Candida albicans orf19.12625 – ATP synthase-coupling factor 6, mitochondrial [G1UAZ9]

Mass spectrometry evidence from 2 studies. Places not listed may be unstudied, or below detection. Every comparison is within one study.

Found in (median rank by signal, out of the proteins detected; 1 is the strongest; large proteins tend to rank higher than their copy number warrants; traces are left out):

  cultured cells — rank 820 of 3300 (1 study)
  bone marrow-derived macrophages (Mus musculus with Candida albicans) — rank 5400 of 9300 (1 study)

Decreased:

  Spider medium vs YNB minimal medium [Candida albicans SC5314 cells]: 1.8x (n=4)